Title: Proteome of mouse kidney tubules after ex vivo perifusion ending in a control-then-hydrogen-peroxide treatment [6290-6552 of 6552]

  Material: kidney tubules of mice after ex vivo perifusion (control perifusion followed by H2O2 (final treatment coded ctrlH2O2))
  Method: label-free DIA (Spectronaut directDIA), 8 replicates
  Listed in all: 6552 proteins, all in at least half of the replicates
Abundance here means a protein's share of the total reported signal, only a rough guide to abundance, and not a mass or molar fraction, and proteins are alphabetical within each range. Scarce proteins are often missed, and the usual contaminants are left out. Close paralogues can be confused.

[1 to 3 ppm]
  Armadillo-like helical domain-containing protein 3 (Armh3) [Q6PD19]
  Sodium/potassium-transporting ATPase subunit beta-2 (Atp1b2) [P14231]
  Serine-rich coiled-coil domain-containing protein 1 (Ccser1) [Q8C0C4]
  Cyclin-dependent kinase-like 5 (Cdkl5) [Q3UTQ8]
  Centrosomal protein of 170 kDa (Cep170) [Q6A065]
  Centrosome-associated protein CEP250 (Cep250) [Q60952]
  Death domain-associated protein 6 (Daxx) [O35613]
  GTP cyclohydrolase 1 feedback regulatory protein (Gchfr) [P99025]
  Glutathione peroxidase 6 (Gpx6) [Q91WR8]
  Protein Jade-1 (Jade1) [Q6ZPI0]
  Probable JmjC domain-containing histone demethylation protein 2C (Jmjd1c) [Q69ZK6]
  Serine/threonine-protein kinase LATS1 (Lats1) [Q8BYR2]
  NACHT, LRR and PYD domains-containing protein 14 (Nlrp14) [Q6B966]
  Atrial natriuretic peptide receptor 1 (Npr1) [P18293]
  Inositol polyphosphate 5-phosphatase OCRL (Ocrl) [Q6NVF0]
  Polyhomeotic-like protein 2 (Phc2) [Q9QWH1]
  Neurabin I (Ppp1r9a) [Q7TN74]
  RNA-binding protein 45 (Rbm45) [Q8BHN5]
  Aminopeptidase RNPEPL1 (Rnpepl1) [G5E872]
  SR-related and CTD-associated factor 4 (Scaf4) [Q7TSH6]
  SH3 domain-binding protein 1 (Sh3bp1) [P55194]
  Protein spinster homolog 1 (Spns1) [Q8R0G7]
  Tubulin alpha chain-like 3 (Tubal3) [Q3UX10]

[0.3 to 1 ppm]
  Ankyrin repeat- and BTB/POZ domain-containing protein 3 (Abtb3) [Q6GQW0]
  Double-stranded RNA-specific adenosine deaminase (Adar) [Q99MU3]
  Androgen-induced gene 1 protein (Aig1) [Q9D8B1]
  A-kinase anchor protein 8-like (Akap8l) [Q9R0L7]
  Anaphase-promoting complex subunit 13 (Anapc13) [Q8R034]
  Ankyrin repeat and SAM domain-containing protein 6 (Anks6) [Q6GQX6]
  AP-5 complex subunit mu-1 (Ap5m1) [Q8BJ63]
  AT-rich interactive domain-containing protein 4A (Arid4a) [F8VPQ2]
  AT-rich interactive domain-containing protein 5B (Arid5b) [Q8BM75]
  Putative Polycomb group protein ASXL2 (Asxl2) [Q8BZ32]
  Cyclic AMP-dependent transcription factor ATF-2 (Atf2) [P16951]
  Serine-protein kinase ATM (Atm) [Q62388]
  Atrophin-1 (Atn1) [O35126]
  Beta-1,3-galactosyltransferase 5 (B3galt5) [Q9JI67]
  Beta-1,3-glucosyltransferase (B3glct) [Q8BHT6]
  Bromodomain adjacent to zinc finger domain protein 2B (Baz2b) [A2AUY4]
  Bridging integrator 2 (Bin2) [D3Z6Q9]
  Zinc finger protein basonuclin-2 (Bnc2) [Q8BMQ3]
  Protein BUD31 homolog (Bud31) [Q6PGH1]
  Complement C5 (C5) [P06684]
  Carbonic anhydrase 13 (Ca13) [Q9D6N1]
  Carbonic anhydrase 5A, mitochondrial (Ca5a) [P23589]
  Calmodulin-regulated spectrin-associated protein 1 (Camsap1) [A2AHC3]
  Carnosine N-methyltransferase (Carnmt1) [Q80UY1]
  Protein CASC3 (Casc3) [Q8K3W3]
  N-acetylneuraminate (7)9-O-acetyltransferase (Casd1) [Q7TN73]
  Chromobox protein homolog 8 (Cbx8) [Q9QXV1]
  Coiled-coil domain containing 28A (Ccdc28a) [Q8CEI3]
  Cyclin-dependent kinase 2-associated protein 1 (Cdk2ap1) [O35207]
  Mitochondrial tRNA methylthiotransferase CDK5RAP1 (Cdk5rap1) [Q8BTW8]
  Centrosomal protein of 135 kDa (Cep135) [Q6P5D4]
  Centrosomal protein of 41 kDa (Cep41) [Q99NF3]
  Centrosomal protein 43 (Cep43) [Q66JX5]
  Craniofacial development protein 1 (Cfdp1) [O88271]
  C-type lectin domain family 2 member D (Clec2d) [Q91V08]
  Consortin (Cnst) [Q8CBC4]
  Centrobin (Cntrob) [Q8CB62]
  Cytoplasmic polyadenylation element-binding protein 2 (Cpeb2) [Q812E0]
  D-ribitol-5-phosphate cytidylyltransferase (Crppa) [Q5RJG7]
  Cullin-7 (Cul7) [Q8VE73]
  Cytochrome P450 2U1 (Cyp2u1) [Q9CX98]
  Discoidin, CUB and LCCL domain-containing protein 1 (Dcbld1) [Q9D4J3]
  Probable ATP-dependent RNA helicase DDX49 (Ddx49) [Q4FZF3]
  Probable ATP-dependent RNA helicase DDX52 (Ddx52) [Q8K301]
  Probable ATP-dependent RNA helicase DHX34 (Dhx34) [Q9DBV3]
  Dynamin-binding protein (Dnmbp) [Q6TXD4]
  Dystrobrevin alpha (Dtna) [Q9D2N4]
  Eukaryotic translation initiation factor 4E transporter (Eif4enif1) [Q9EST3]
  Homeobox protein EMX1 (Emx1) [Q04742]
  Band 4.1-like protein 4B (Epb41l4b) [Q9JMC8]
  Epidermal growth factor receptor kinase substrate 8-like protein 3 (Eps8l3) [Q91WL0]
  DNA excision repair protein ERCC-5 (Ercc5) [P35689]
  ESF1 homolog (Esf1) [Q3V1V3]
  Protein Noxp20 (Fam114a1) [Q9D281]
  Family with sequence similarity 171, member A1 (Fam171a1) [A2ATK9]
  F-box/LRR-repeat protein 15 (Fbxl15) [Q91W61]
  F-box/LRR-repeat protein 8 (Fbxl8) [Q8CIG9]
  F-box only protein 11 (Fbxo11) [Q7TPD1]
  F-box and WD-40 domain protein 17 (Fbxw17) [Q8CFE8]
  Protein fem-1 homolog B (Fem1b) [Q9Z2G0]
  FH1/FH2 domain-containing protein 1 (Fhod1) [Q6P9Q4]
  Polypeptide N-acetylgalactosaminyltransferase 4 (Galnt4) [O08832]
  Lysophospholipase D GDPD1 (Gdpd1) [Q9CRY7]
  Gem-associated protein 8 (Gemin8) [Q8BHE1]
  GTPase IMAP family member 8 (Gimap8) [Q75N62]
  Guanine nucleotide-binding protein G(I)/G(S)/G(T) subunit beta-3 (Gnb3) [Q61011]
  Golgi membrane protein 1 (Golm1) [Q91XA2]
  GPN-loop GTPase 1 (Gpn1) [Q8VCE2]
  Histone H2A type 2-C (H2ac20/Hist2h2aa1) [Q64523]
  Hepatoma-derived growth factor-related protein 3 (Hdgfl3) [Q9JMG7]
  Inhibitor of Bruton tyrosine kinase (Ibtk) [Q6ZPR6]
  Interferon-related developmental regulator 2 (Ifrd2) [Q9D8U0]
  Intraflagellar transport protein 20 homolog (Ift20) [Q61025]
  Insulin-like growth factor-binding protein 2 (Igfbp2) [P47877]
  Protein ILRUN (Ilrun) [Q3TT38]
  Inositol polyphosphate 5-phosphatase K (Inpp5k) [Q8C5L6]
  Interferon regulatory factor 9 (Irf9) [Q61179]
  Integrin beta-4 (Itgb4) [A2A863]
  Inositol-tetrakisphosphate 1-kinase (Itpk1) [Q8BYN3]
  Kielin/chordin-like protein (Kcp) [Q3U492]
  Lysine-specific demethylase 5C (Kdm5c) [P41230]
  Kelch-like protein 20 (Klhl20) [Q8VCK5]
  Protein KTI12 homolog (Kti12) [Q9D1R2]
  Latexin (Lxn) [P70202]
  MAGE family member D2 (Maged2) [Q9ER67]
  Microtubule-associated protein 1B (Map1b) [P14873]
  Mitogen-activated protein kinase kinase kinase 20 (Map3k20) [Q9ESL4]
  MARCKS-related protein (Marcksl1) [P28667]
  Meiosis regulator and mRNA stability factor 1 (Marf1) [Q8BJ34]
  Protein max (Max) [P28574]
  Methyl-CpG-binding domain protein 1 (Mbd1) [Q9Z2E2]
  DNA replication licensing factor MCM4 (Mcm4) [P49717]
  DNA replication licensing factor MCM7 (Mcm7) [Q61881]
  Mediator of RNA polymerase II transcription subunit 8 (Med8) [Q9D7W5]
  Myocyte-specific enhancer factor 2D (Mef2d) [Q63943]
  Menin (Men1) [O88559]
  Major facilitator superfamily domain-containing protein 6 (Mfsd6) [Q8CBH5]
  Mitotic deacetylase associated SANT domain protein (Mideas) [E9Q2I4]
  DNA mismatch repair protein Mlh1 (Mlh1) [Q9JK91]
  Molybdenum cofactor sulfurase (Mocos) [Q14CH1]
  M-phase phosphoprotein 8 (Mphosph8) [Q3TYA6]
  Macrophage mannose receptor 1 (Mrc1) [Q61830]
  MORF4 family-associated protein 1 (Mrfap1) [Q9CQL7]
  Large ribosomal subunit protein mL52 (Mrpl52) [Q9D0Y8]
  Myotubularin-related protein 11 (Mtmr11) [Q3V1L6]
  Phosphatidylinositol-3,5-bisphosphate 3-phosphatase MTMR14 (Mtmr14) [Q8VEL2]
  NEDD4-binding protein 2-like 2 (N4bp2l2) [Q8JZS6]
  Nuclear prelamin A recognition factor (Narf) [Q9CYQ7]
  Neurobeachin like 1 (Nbeal1) [E9PYP2]
  Nibrin (Nbn) [Q9R207]
  NCK-interacting protein with SH3 domain (Nckipsd) [Q9ESJ4]
  Endonuclease 8-like 1 (Neil1) [Q8K4Q6]
  Neogenin (Neo1) [P97798]
  Nuclear factor 1 X-type (Nfix) [P70257]
  Neutrophilic granule protein (Ngp) [O08692]
  Nucleolar MIF4G domain-containing protein 1 (Nom1) [Q3UFM5]
  7-methylguanosine phosphate-specific 5'-nucleotidase (Nt5c3b) [Q3UFY7]
  Origin recognition complex subunit 3 (Orc3) [Q9JK30]
  Protein OSCP1 (Oscp1) [Q8BHW2]
  Palmdelphin (Palmd) [Q9JHU2]
  PAN2-PAN3 deadenylation complex catalytic subunit Pan2 (Pan2) [Q8BGF7]
  Purkinje cell protein 4-like protein 1 (Pcp4l1) [Q6W8Q3]
  Proprotein convertase subtilisin/kexin type 5 (Pcsk5) [Q04592]
  PH-interacting protein (Phip) [Q8VDD9]
  Pleckstrin homology domain containing, family G (with RhoGef domain) member 1 (Plekhg1) [A0A5F8MPP0]
  Pleckstrin homology domain-containing family O member 2 (Plekho2) [Q8K124]
  Plasminogen (Plg) [P20918]
  Plexin-D1 (Plxnd1) [Q3UH93]
  DNA-directed RNA polymerase I subunit RPA1 (Polr1a) [O35134]
  DNA-directed RNA polymerase III subunit RPC3 (Polr3c) [Q9D483]
  Peptidyl-prolyl cis-trans isomerase-like 4 (Ppil4) [Q9CXG3]
  cAMP-dependent protein kinase type II-beta regulatory subunit (Prkar2b) [P31324]
  Protein arginine N-methyltransferase 6 (Prmt6) [Q6NZB1]
  Protein arginine N-methyltransferase 7 (Prmt7) [Q922X9]
  Tyrosine-protein phosphatase non-receptor type 12 (Ptpn12) [P35831]
  Ashwin (Q922M7)
  Glutamine and serine-rich protein 1 (Qser1) [A0A338P6K9]
  Retinoic acid-induced protein 1 (Rai1) [Q61818]
  Ran-binding protein 3-like (Ranbp3l) [Q6PDH4]
  RNA binding protein fox-1 homolog 2 (Rbfox2) [Q8BP71]
  RNA-binding protein 12B-A (Rbm12b1) [Q80YR9]
  Roquin-1 (Rc3h1) [Q4VGL6]
  CAAX prenyl protease 2 (Rce1) [P57791]
  RING finger and CHY zinc finger domain-containing protein 1 (Rchy1) [Q9CR50]
  Arginine-glutamic acid dipeptide repeats protein (Rere) [Q80TZ9]
  Ral guanine nucleotide dissociation stimulator-like 2 (Rgl2) [Q61193]
  2-5A-dependent ribonuclease (Rnasel) [Q05921]
  E3 ubiquitin-protein ligase RNF6 (Rnf6) [Q9DBU5]
  Regulation of nuclear pre-mRNA domain-containing protein 1A (Rprd1a) [Q8VDS4]
  Small ribosomal subunit protein eS26 (Rps26) [P62855]
  Ribosomal protein S6 kinase delta-1 (Rps6kc1) [Q8BLK9]
  Lysine-specific demethylase 9 (Rsbn1) [Q80T69]
  Protein S100-A11 (S100a11) [P50543]
  Protein S100-A9 (S100a9) [P31725]
  Selenocysteine insertion sequence-binding protein 2-like (Secisbp2l) [Q6A098]
  Sentrin-specific protease 1 (Senp1) [P59110]
  Plasma protease C1 inhibitor (Serping1) [P97290]
  Probable helicase senataxin (Setx) [A2AKX3]
  Serine/threonine-protein kinase Sgk3 (Sgk3) [Q9ERE3]
  SH2 domain-containing adapter protein E (She) [Q8BSD5]
  Paired amphipathic helix protein Sin3b (Sin3b) [Q62141]
  NAD-dependent protein deacetylase sirtuin-1 (Sirt1) [Q923E4]
  Sucrase isomaltase (Sis) [F8VQM5]
  Zinc transporter 6 (Slc30a6) [Q8BJM5]
  SWI/SNF complex subunit SMARCC1 (Smarcc1) [P97496]
  Survival of motor neuron-related-splicing factor 30 (Smndc1) [Q8BGT7]
  Spermatogenesis-associated serine-rich protein 2 (Spats2) [Q8K1N4]
  Leukosialin (Spn) [P15702]
  S1 RNA-binding domain-containing protein 1 (Srbd1) [Q497V5]
  StAR-related lipid transfer protein 4 (Stard4) [Q99JV5]
  Serine/threonine-protein kinase 35 (Stk35) [Q80ZW0]
  SURP and G-patch domain-containing protein 2 (Sugp2) [Q8CH09]
  Polycomb protein Suz12 (Suz12) [Q80U70]
  Nesprin-1 (Syne1) [Q6ZWR6]
  Synaptotagmin-like protein 2 (Sytl2) [Q99N50]
  Transcription initiation factor TFIID subunit 7 (Taf7) [Q9R1C0]
  T-box transcription factor TBX2 (Tbx2) [Q60707]
  Transcription factor 20 (Tcf20) [Q9EPQ8]
  Trimethylguanosine synthase (Tgs1) [Q923W1]
  Thrombospondin-1 (Thbs1) [P35441]
  Rho guanine nucleotide exchange factor TIAM2 (Tiam2) [Q6ZPF3]
  Serine/threonine-protein kinase tousled-like 1 (Tlk1) [Q8C0V0]
  Transmembrane protein 131 (Tmem131) [O70472]
  E3 ubiquitin-protein ligase Topors (Topors) [Q80Z37]
  Trafficking kinesin-binding protein 1 (Trak1) [Q6PD31]
  E3 ubiquitin-protein ligase TRIM13 (Trim13) [Q9CYB0]
  E3 ubiquitin-protein ligase TRIM35 (Trim35) [Q8C006]
  Activating signal cointegrator 1 (Trip4) [Q9QXN3]
  tRNA dimethylallyltransferase (Trit1) [Q80UN9]
  Tetraspanin-5 (Tspan5) [P62080]
  Transcription termination factor 1 (Ttf1) [Q62187]
  Tubulin beta-1 chain (Tubb1) [A2AQ07]
  Gamma-tubulin complex component 4 (Tubgcp4) [Q9D4F8]
  Speckle targeted PIP5K1A-regulated poly(A) polymerase (Tut1) [Q8R3F9]
  Serine/threonine-protein kinase ULK1 (Ulk1) [O70405]
  Serine/threonine-protein kinase ULK3 (Ulk3) [Q3U3Q1]
  Protein unc-93 homolog B1 (Unc93b1) [Q8VCW4]
  Usherin (Ush2A) [Q2QI47]
  Ubiquitin carboxyl-terminal hydrolase 34 (Usp34) [Q6ZQ93]
  Ventricular zone-expressed PH domain-containing protein 1 (Veph1) [A1A535]
  Vezatin (Vezt) [Q3ZK22]
  WD repeat-containing protein 41 (Wdr41) [Q3UDP0]
  Zinc finger and BTB domain containing 21 (Zbtb21) [G3X9A3]
  Protein zer-1 homolog (Zer1) [Q80ZJ6]
  AN1-type zinc finger protein 5 (Zfand5) [O88878]
  Zinc finger protein 143 (Znf143) [O70230]
  Zinc finger protein 280D (Znf280d) [Q68FE8]
  Zinc finger protein 281 (Znf281) [Q99LI5]
  Zinc finger protein 655 (Znf655) [Q9CZP3]

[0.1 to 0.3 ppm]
  AF4/FMR2 family member 1 (Aff1) [O88573]
  Transcription factor Gibbin (Ahdc1) [Q6PAL7]
  Serine/threonine-protein phosphatase 6 regulatory ankyrin repeat subunit C (Ankrd52) [Q8BTI7]
  Arf-GAP with Rho-GAP domain, ANK repeat and PH domain-containing protein 2 (Arap2) [Q8BZ05]
  Coiled-coil and C2 domain-containing protein 2A (Cc2d2a) [Q8CFW7]
  CUE domain-containing protein 2 (Cuedc2) [Q9CXX9]
  Probable ATP-dependent RNA helicase DDX10 (Ddx10) [Q80Y44]
  Protein FAM135A (Fam135a) [Q6NS59]
  SOSS complex subunit C (Inip) [Q3TXT3]
  Integrator complex subunit 10 (Ints10) [Q8K2A7]
  Integrin alpha-9 (Itga9) [B8JK39]
  Katanin p60 ATPase-containing subunit A1 (Katna1) [Q9WV86]
  Leucine zipper putative tumor suppressor 2 (Lzts2) [Q91YU6]
  Mitogen-activated protein kinase 13 (Mapk13) [Q9Z1B7]
  MAU2 chromatid cohesion factor homolog (Mau2) [Q9D2X5]
  Phosphatidylinositol-3-phosphate phosphatase MTMR7 (Mtmr7) [Q9Z2C9]
  PHD finger protein 11 (Phf11) [A6H5X4]
  DNA polymerase delta subunit 3 (Pold3) [Q9EQ28]
  Inactive tyrosine-protein kinase transmembrane receptor ROR1 (Ror1) [Q9Z139]
  Large ribosomal subunit protein P1 (Rplp1) [P47955]
  Solute carrier family 22 (organic cation transporter), member 26 (Slc22a26) [Q91WJ2]
  Splicing regulatory glutamine/lysine-rich protein 1 (Srek1) [Q8BZX4]
  Tudor domain-containing protein 7 (Tdrd7) [Q8K1H1]
  Trinucleotide repeat-containing gene 6C protein (Tnrc6c) [Q3UHC0]
  Tetratricopeptide repeat protein 9C (Ttc9c) [Q810A3]
  YY1-associated factor 2 (Yaf2) [Q99LW6]
  Zinc finger and BTB domain containing 40 (Zbtb40) [Q6PCS8]
  Box C/D snoRNA protein 1 (Znhit6) [Q3UFB2]

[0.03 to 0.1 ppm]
  SPARC-like protein 1 (Sparcl1) [P70663]
  Suppressor of tumorigenicity 7 protein (St7) [Q99M96]
  Zinc finger protein 407 (Zfp407) [G3UVV3]